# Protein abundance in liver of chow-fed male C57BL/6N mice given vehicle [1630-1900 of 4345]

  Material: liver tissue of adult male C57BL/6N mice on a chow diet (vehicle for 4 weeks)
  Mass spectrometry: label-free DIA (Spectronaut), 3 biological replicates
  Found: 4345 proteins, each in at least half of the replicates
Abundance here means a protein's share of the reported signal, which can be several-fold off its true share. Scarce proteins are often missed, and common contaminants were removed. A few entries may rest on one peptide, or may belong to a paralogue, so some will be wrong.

Pfkfb1 (6-phosphofructo-2-kinase/fructose-2,6-bisphosphatase 1): 57 ppm; Hsph1 (Heat shock protein 105 kDa): 57 ppm; Acacb (Acetyl-CoA carboxylase 2): 57 ppm; C4b (Complement C4-B): 57 ppm; Dnm2 (Dynamin-2): 57 ppm; Atp13a1 (Endoplasmic reticulum transmembrane helix translocase): 57 ppm; Coa3 (Cytochrome c oxidase assembly factor 3 homolog, mitochondrial): 57 ppm; Septin2 (Septin-2): 57 ppm; Rab2a (Ras-related protein Rab-2A): 57 ppm; Pfkm (ATP-dependent 6-phosphofructokinase, muscle type): 57 ppm; Cyp2ab1 (Cytochrome P450, family 2, subfamily ab, polypeptide 1): 57 ppm; Agfg1 (Arf-GAP domain and FG repeat-containing protein 1): 56 ppm; Gimap4 (GTPase IMAP family member 4): 56 ppm; Denr (Density-regulated protein): 56 ppm; Elovl2 (Very long chain fatty acid elongase 2): 56 ppm; Mapk1 (Mitogen-activated protein kinase 1): 56 ppm; Ppp1r7 (Protein phosphatase 1 regulatory subunit 7): 56 ppm; Dnajc11 (DnaJ homolog subfamily C member 11): 56 ppm; Hmox2 (Heme oxygenase 2): 56 ppm; Etf1 (Eukaryotic peptide chain release factor subunit 1): 56 ppm; Hnrnpul2 (Heterogeneous nuclear ribonucleoprotein U-like protein 2): 56 ppm; Poldip2 (Polymerase delta-interacting protein 2): 56 ppm; Stard5 (StAR-related lipid transfer protein 5): 56 ppm; Galt (Galactose-1-phosphate uridylyltransferase): 55 ppm; Ppm1a (Protein phosphatase 1A): 55 ppm; Pex5 (Peroxisomal targeting signal 1 receptor): 55 ppm.
Septin9 (Septin-9): 55 ppm; Prpf19 (Pre-mRNA-processing factor 19): 55 ppm; Nop56 (Nucleolar protein 56): 55 ppm; Clint1 (Clathrin interactor 1): 55 ppm; Abcg2 (Broad substrate specificity ATP-binding cassette transporter ABCG2): 55 ppm; Capns1 (Calpain small subunit 1): 55 ppm; Hnrnph1 (Heterogeneous nuclear ribonucleoprotein H): 55 ppm; Ssb (Lupus La protein homolog): 55 ppm; Abracl (Costars family protein ABRACL): 54 ppm; Pex14 (Peroxisomal membrane protein PEX14): 54 ppm; Tmx1 (Thioredoxin-related transmembrane protein 1): 54 ppm; Coq3 (Ubiquinone biosynthesis O-methyltransferase, mitochondrial): 54 ppm; Gstm4 (Glutathione S-transferase Mu 4): 54 ppm; Nags (N-acetylglutamate synthase, mitochondrial): 54 ppm; Eps8l2 (Epidermal growth factor receptor kinase substrate 8-like protein 2): 54 ppm; Bgn (Biglycan): 54 ppm; Hypk (Huntingtin-interacting protein K): 54 ppm; Eif5b (Eukaryotic translation initiation factor 5B): 54 ppm; Prkar2a (cAMP-dependent protein kinase type II-alpha regulatory subunit): 54 ppm; Bola1 (BolA-like protein 1): 54 ppm; Zbtb8os (Protein archease): 54 ppm; Fkbp8 (Peptidyl-prolyl cis-trans isomerase FKBP8): 54 ppm; Tomm5 (Mitochondrial import receptor subunit TOM5 homolog): 53 ppm; Acnat1 (Acyl-coenzyme A amino acid N-acyltransferase 1): 53 ppm; Lin7a (Protein lin-7 homolog A): 53 ppm; Tnpo1 (Transportin-1): 53 ppm.
Asph (Aspartyl/asparaginyl beta-hydroxylase): 53 ppm; Fis1 (Mitochondrial fission 1 protein): 53 ppm; Vps4b (Vacuolar protein sorting-associated protein 4B): 53 ppm; Rbm39 (RNA-binding protein 39): 53 ppm; Sfxn2 (Sideroflexin-2): 53 ppm; Tmem126a (Transmembrane protein 126A): 53 ppm; Gmps (GMP synthase [glutamine-hydrolyzing]): 53 ppm; Cd1d1 (CD1d1 antigen): 53 ppm; Mcee (Methylmalonyl-CoA epimerase, mitochondrial): 53 ppm; Sub1 (Activated RNA polymerase II transcriptional coactivator p15): 53 ppm; Rbm47 (RNA-binding protein 47): 53 ppm; Clic1 (Chloride intracellular channel protein 1): 53 ppm; Cops3 (COP9 signalosome complex subunit 3): 53 ppm; Rbpms (RNA-binding protein with multiple splicing): 52 ppm; Zmpste24 (CAAX prenyl protease 1 homolog): 52 ppm; Lrpap1 (Alpha-2-macroglobulin receptor-associated protein): 52 ppm; Vwa5a (von Willebrand factor A domain-containing protein 5A): 52 ppm; Uba5 (Ubiquitin-like modifier-activating enzyme 5): 52 ppm; Sec62 (Translocation protein SEC62): 52 ppm; Dctn1 (Dynactin subunit 1): 52 ppm; Derl2 (Derlin-2): 52 ppm; Mien1 (Migration and invasion enhancer 1): 52 ppm; Chchd2 (Coiled-coil-helix-coiled-coil-helix domain-containing protein 2): 52 ppm; Nop58 (Nucleolar protein 58): 52 ppm; Ifi47 (GTP-binding protein): 52 ppm; Npepps (Puromycin-sensitive aminopeptidase): 52 ppm.
Rbbp7 (Histone-binding protein RBBP7): 51 ppm; Q8VE95 (UPF0598 protein C8orf82 homolog): 51 ppm; Ifitm2 (Interferon-induced transmembrane protein 2): 51 ppm; Pex11g (Peroxisomal membrane protein 11C): 51 ppm; Clmn (Calmin): 51 ppm; Fam234a (Protein FAM234A): 51 ppm; Creld2 (Protein disulfide isomerase Creld2): 51 ppm; Rab5b (Ras-related protein Rab-5B): 51 ppm; Guk1 (Guanylate kinase): 51 ppm; Oxsr1 (Serine/threonine-protein kinase OSR1): 51 ppm; Cdh2 (Cadherin-2): 51 ppm; Nsf (Vesicle-fusing ATPase): 51 ppm; Rsl1d1 (Ribosomal L1 domain-containing protein 1): 51 ppm; Ctsl (Procathepsin L): 51 ppm; Adrm1 (Proteasomal ubiquitin receptor ADRM1): 51 ppm; Strap (Serine-threonine kinase receptor-associated protein): 51 ppm; Casp3 (Caspase-3): 51 ppm; Elovl5 (Very long chain fatty acid elongase 5): 51 ppm; Srsf5 (Serine/arginine-rich splicing factor 5): 51 ppm; Tomm40 (Mitochondrial import receptor subunit TOM40 homolog): 50 ppm; Hras (GTPase HRas): 50 ppm; Nfs1 (Cysteine desulfurase): 50 ppm; Rab6a (Ras-related protein Rab-6A): 50 ppm; F2 (Prothrombin): 50 ppm; Pals2 (Protein PALS2): 50 ppm; Parpbp (PCNA-interacting partner): 50 ppm.
Creld1 (Protein disulfide isomerase Creld1): 50 ppm; Coro1c (Coronin-1C): 50 ppm; Dhrs7b (Dehydrogenase/reductase SDR family member 7B): 50 ppm; Ifi35 (Interferon-induced 35 kDa protein homolog): 50 ppm; Ubxn4 (UBX domain-containing protein 4): 50 ppm; Emc7 (Endoplasmic reticulum membrane protein complex subunit 7): 50 ppm; Rab9a (Ras-related protein Rab-9A): 50 ppm; Scfd1 (Sec1 family domain-containing protein 1): 50 ppm; Cyfip1 (Cytoplasmic FMR1-interacting protein 1): 50 ppm; Cgn (Cingulin): 50 ppm; Snrpd1 (Small nuclear ribonucleoprotein Sm D1): 50 ppm; Ap1m1 (AP-1 complex subunit mu-1): 50 ppm; Tomm22 (Mitochondrial import receptor subunit TOM22 homolog): 50 ppm; Ighm (Immunoglobulin heavy constant mu): 50 ppm; Cyp2c68 (Cytochrome P450, family 2, subfamily c, polypeptide 68): 50 ppm; Ggact (Gamma-glutamylaminecyclotransferase): 50 ppm; Shtn1 (Shootin-1): 50 ppm; Cul1 (Cullin-1): 50 ppm; Pdxdc1 (Pyridoxal-dependent decarboxylase domain-containing protein 1): 49 ppm; Ostf1 (Osteoclast-stimulating factor 1): 49 ppm; Sbds (Ribosome maturation protein SBDS): 49 ppm; Prrc1 (Protein PRRC1): 49 ppm; Mmab (Corrinoid adenosyltransferase MMAB): 49 ppm; Eef1a2 (Elongation factor 1-alpha 2): 49 ppm; Mtfp1 (Mitochondrial fission process protein 1): 49 ppm; Adsl (Adenylosuccinate lyase): 49 ppm.
Stat1 (Signal transducer and activator of transcription): 49 ppm; Slc22a18 (Solute carrier family 22 member 18): 49 ppm; Thrap3 (Thyroid hormone receptor-associated protein 3): 49 ppm; Gstm5 (Glutathione S-transferase Mu 5): 49 ppm; U2af1 (Splicing factor U2AF 35 kDa subunit): 49 ppm; Magt1 (Dolichyl-diphosphooligosaccharide--protein glycosyltransferase subunit MAGT1): 49 ppm; Sco2 (Protein SCO2 homolog, mitochondrial): 49 ppm; Pigr (Polymeric immunoglobulin receptor): 49 ppm; H3c2 (Histone H3.2): 48 ppm; Cr1l (Complement component receptor 1-like protein): 48 ppm; Ahcyl1 (S-adenosylhomocysteine hydrolase-like protein 1): 48 ppm; Ptges2 (Prostaglandin E synthase 2): 48 ppm; Acsf3 (Malonate--CoA ligase ACSF3, mitochondrial): 48 ppm; Col4a2 (Collagen alpha-2(IV) chain): 48 ppm; Tmem214 (Transmembrane protein 214): 48 ppm; Cfh (Complement factor H): 48 ppm; Ociad2 (OCIA domain-containing protein 2): 48 ppm; Cops8 (COP9 signalosome complex subunit 8): 48 ppm; Sec23b (Protein transport protein Sec23B): 48 ppm; Mydgf (Myeloid-derived growth factor): 48 ppm; Rsu1 (Ras suppressor protein 1): 48 ppm; Pgp (Glycerol-3-phosphate phosphatase): 48 ppm; Pafah1b2 (Platelet-activating factor acetylhydrolase IB subunit alpha2): 48 ppm; Agpat3 (1-acyl-sn-glycerol-3-phosphate acyltransferase gamma): 48 ppm; Arsb (Arylsulfatase B): 48 ppm; Col18a1 (Collagen alpha-1(XVIII) chain): 47 ppm.
Ighg1 (Immunoglobulin heavy constant gamma 1 (G1m marker)): 47 ppm; Ghitm (Growth hormone-inducible transmembrane protein): 47 ppm; Aprt (Adenine phosphoribosyltransferase): 47 ppm; Mocs2: 47 ppm; Pir (Pirin): 47 ppm; Cast (Calpastatin): 47 ppm; Cnih4 (Protein cornichon homolog 4): 47 ppm; Pcdh1 (Protocadherin 1): 47 ppm; Ufl1 (E3 UFM1-protein ligase 1): 47 ppm; Pabpc4 (Polyadenylate-binding protein): 47 ppm; Tm9sf2 (Transmembrane 9 superfamily member 2): 47 ppm; Tbcd (Tubulin-specific chaperone D): 47 ppm; Stt3b (Dolichyl-diphosphooligosaccharide--protein glycosyltransferase subunit STT3B): 47 ppm; Gpam (Glycerol-3-phosphate acyltransferase 1, mitochondrial): 47 ppm; Ldah (Lipid droplet-associated hydrolase): 47 ppm; Cdk5rap3 (CDK5 regulatory subunit-associated protein 3): 47 ppm; Hnrnpa0 (Heterogeneous nuclear ribonucleoprotein A0): 47 ppm; Map2k2 (Dual specificity mitogen-activated protein kinase kinase 2): 47 ppm; Cryl1 (Lambda-crystallin homolog): 47 ppm; Sf3a1 (Splicing factor 3A subunit 1): 47 ppm; Nat8f5 (Probable N-acetyltransferase family 8 member 5): 46 ppm; C1s1 (Complement C1s-1 subcomponent): 46 ppm; Mrpl13 (Large ribosomal subunit protein uL13m): 46 ppm; Ruvbl1 (RuvB-like 1): 46 ppm; Sypl1 (Synaptophysin-like protein 1): 46 ppm; Csnk2a1 (Casein kinase II subunit alpha): 46 ppm.
Pla2g12b (Group XIIB secretory phospholipase A2-like protein): 46 ppm; Erlin2 (Erlin-2): 46 ppm; Aarsd1 (Alanyl-tRNA editing protein Aarsd1): 46 ppm; Ddx6 (Probable ATP-dependent RNA helicase DDX6): 46 ppm; Srpra (Signal recognition particle receptor subunit alpha): 46 ppm; Rbbp4 (Histone-binding protein RBBP4): 46 ppm; Emc2 (ER membrane protein complex subunit 2): 46 ppm; Gsn (Gelsolin): 46 ppm; Ddrgk1 (DDRGK domain-containing protein 1): 46 ppm; Dnajc5 (DnaJ homolog subfamily C member 5): 46 ppm; Sephs1 (Selenide, water dikinase 1): 46 ppm; Sntb1 (Beta-1-syntrophin): 45 ppm; Abcb7 (Iron-sulfur clusters transporter ABCB7, mitochondrial): 45 ppm; Inhca (Inhibitor of carbonic anhydrase): 45 ppm; Psmb3 (Proteasome subunit beta type-3): 45 ppm; Atp6v1g1 (V-type proton ATPase subunit G 1): 45 ppm; Hnrnpdl (Heterogeneous nuclear ribonucleoprotein D-like): 45 ppm; Emc1 (ER membrane protein complex subunit 1): 45 ppm; Slc6a13 (Sodium- and chloride-dependent GABA transporter 2): 45 ppm; Mcts1 (Malignant T-cell-amplified sequence 1): 45 ppm; Ptbp3 (Polypyrimidine tract-binding protein 3): 45 ppm; Tram1 (Translocating chain-associated membrane protein 1): 45 ppm; Ykt6 (Synaptobrevin homolog YKT6): 45 ppm; Slc25a45 (Solute carrier family 25 member 45): 45 ppm; Rbbp9 (Serine hydrolase RBBP9): 45 ppm; Snx5 (Sorting nexin-5): 45 ppm.
Dcn (Decorin): 45 ppm; Dync1i2 (Cytoplasmic dynein 1 intermediate chain 2): 45 ppm; Crkl (Crk-like protein): 45 ppm; Nans (N-acetylneuraminate-9-phosphate synthase): 45 ppm; Tmem135 (Transmembrane protein 135): 45 ppm; Mbl1 (Mannose-binding protein A): 45 ppm; Ube2m (NEDD8-conjugating enzyme Ubc12): 44 ppm; Hmbs (Porphobilinogen deaminase): 44 ppm; Dcakd (Dephospho-CoA kinase domain-containing protein): 44 ppm; Dbnl (Drebrin-like protein): 44 ppm; Dhrs7 (Dehydrogenase/reductase SDR family member 7): 44 ppm; Manba (Beta-mannosidase): 44 ppm; Abca6 (ATP-binding cassette sub-family A member 6): 44 ppm; Ndufa3 (NADH dehydrogenase [ubiquinone] 1 alpha subcomplex subunit 3): 44 ppm; Eif4ebp1 (Eukaryotic translation initiation factor 4E-binding protein 1): 44 ppm; Arl1 (ADP-ribosylation factor-like protein 1): 44 ppm; Tbcel (Tubulin-specific chaperone cofactor E-like protein): 44 ppm; Lhpp (Phospholysine phosphohistidine inorganic pyrophosphate phosphatase): 44 ppm; Ddx19a (ATP-dependent RNA helicase DDX19A): 44 ppm; Itih2 (Inter-alpha-trypsin inhibitor heavy chain H2): 44 ppm; Ddx17 (Probable ATP-dependent RNA helicase DDX17): 44 ppm; Ergic1 (Endoplasmic reticulum-Golgi intermediate compartment protein 1): 44 ppm; Samhd1 (Deoxynucleoside triphosphate triphosphohydrolase SAMHD1): 44 ppm; Bax (Apoptosis regulator BAX): 44 ppm; Ero1a (ERO1-like protein alpha): 44 ppm; Pym1 (Partner of Y14 and mago): 44 ppm.
Supt16h (FACT complex subunit SPT16): 44 ppm; Atg7 (Ubiquitin-like modifier-activating enzyme ATG7): 44 ppm; Faf2 (FAS-associated factor 2): 43 ppm; Clec4f (C-type lectin domain family 4 member F): 43 ppm; Mug2 (Murinoglobulin-2): 43 ppm; Ambp (Protein AMBP): 43 ppm; Rdh16f2 (Cis-retinol/3alpha hydroxysterol short-chain dehydrogenase-like protein): 43 ppm; Tor1aip2 (Torsin-1A-interacting protein 2): 43 ppm; Ogfr (Opioid growth factor receptor): 43 ppm; Snap23 (Synaptosomal-associated protein 23): 43 ppm; Utrn (Utrophin): 43 ppm; Ufsp2 (Ufm1-specific protease 2): 43 ppm; Coq6 (Ubiquinone biosynthesis monooxygenase COQ6, mitochondrial): 43 ppm; Ighg2b (Immunoglobulin heavy constant gamma 2B): 43 ppm; Ndufa1 (NADH dehydrogenase [ubiquinone] 1 alpha subcomplex subunit 1): 43 ppm; Tpm4 (Tropomyosin alpha-4 chain): 43 ppm; Eefsec (Selenocysteine-specific elongation factor): 43 ppm; Kif5b (Kinesin-1 heavy chain): 43 ppm; Igbp1 (Immunoglobulin-binding protein 1): 43 ppm; Ap1g1 (AP-1 complex subunit gamma-1): 43 ppm; Lsm8 (U6 snRNA-associated Sm-like protein LSm8): 43 ppm; Sirt5 (NAD-dependent protein deacylase sirtuin-5, mitochondrial): 43 ppm; Nploc4 (Nuclear protein localization protein 4 homolog): 43 ppm; Mpdu1 (Mannose-P-dolichol utilization defect 1 protein): 43 ppm; Selenof (Selenoprotein F): 43 ppm; Wasl (Actin nucleation-promoting factor WASL): 42 ppm.
Cox17 (Cytochrome c oxidase copper chaperone): 42 ppm; Mtnd1 (NADH-ubiquinone oxidoreductase chain 1): 42 ppm; Pex19 (Peroxisomal biogenesis factor 19): 42 ppm; Ppp2r5a (Serine/threonine-protein phosphatase 2A 56 kDa regulatory subunit alpha isoform): 42 ppm; Kpna4 (Importin subunit alpha-3): 42 ppm; Bri3bp (BRI3-binding protein): 42 ppm; Ahnak (AHNAK nucleoprotein): 42 ppm; Pafah2 (Platelet-activating factor acetylhydrolase 2, cytoplasmic): 42 ppm; Serpinf2 (Alpha-2-antiplasmin): 42 ppm; Naa15 (N(alpha)-acetyltransferase 15, NatA auxiliary subunit): 42 ppm; Vamp8 (Vesicle-associated membrane protein 8): 42 ppm.